**PH domain-containing protein (SWAP70) in Felis catus**

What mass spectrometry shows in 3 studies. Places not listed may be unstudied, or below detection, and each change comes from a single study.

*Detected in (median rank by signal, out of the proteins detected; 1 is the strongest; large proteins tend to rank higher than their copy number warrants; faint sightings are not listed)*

renal cortex [rank 990 of 2600 (1 study)]
renal medulla [rank 1000 of 2400 (1 study)]
brain [rank 790 of 1300 (1 study)]
oocytes [rank 1800 of 3200 (1 study)]